# Rattus norvegicus Cfhr1 Complement factor H-related 1

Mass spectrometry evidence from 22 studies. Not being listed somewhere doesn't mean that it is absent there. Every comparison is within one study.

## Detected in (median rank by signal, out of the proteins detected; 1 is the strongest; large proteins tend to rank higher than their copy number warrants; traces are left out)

- blood serum: rank 110 of 660 (2 studies, 66 to 160)
- blood plasma: rank 130 of 230 (3 studies, 87 to 230)
- urine: rank 760 of 1900 (1 study)
- heart primordium: rank 1900 of 7200 (1 study)
- kidney: rank 2200 of 7300 (3 studies, 1700 to 3200)
- left atrium: rank 2200 of 5600 (1 study)
- heart left ventricle: rank 1900 of 3400 (1 study)
- lung: rank 3000 of 7600 (2 studies, 2200 to 3700)
- right atrium: rank 2600 of 5700 (1 study)
- liver: rank 2300 of 4600 (3 studies, 1900 to 2400)
- heart: rank 2400 of 4600 (3 studies, 2100 to 2500)
- right ventricle: rank 2600 of 5300 (1 study)
- left ventricle: rank 2700 of 5400 (1 study)
- kidney tubules: rank 3100 of 5900 (1 study)
- neurointermediate lobe of pituitary: rank 4200 of 7400 (2 studies, 4000 to 4300)

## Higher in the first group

- doxorubicin vs saline — hearts of young Sprague-Dawley rats, males and females pooled — 1.7× (n=6)
- 4 h after 13.5 min ischemia-reperfusion vs early time point, without preconditioning — left ventricular myocardium of adult male Sprague-Dawley rats — 2.3× (n=8)
- 3 h after oleic acid vs before treatment — lung tissue of rats — 3.7× (n=3)
- 6 h after oleic acid vs before treatment — lung tissue of rats — 3.1× (n=3)
- 24 h after oleic acid vs before treatment — lung tissue of rats — 2.1× (n=3)
- cryoapplication spinal cord injury site vs intact (15 h) — spinal cord of adult Sprague-Dawley rats — 14× (n=2)

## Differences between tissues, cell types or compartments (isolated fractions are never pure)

- defect callus with scaffold vs contralateral bone, diabetic rats, 21 days — femoral bone tissue of rats — 1.8× higher (n=4)
- lung vs kidney — Rattus norvegicus — 1.6× higher (n=4)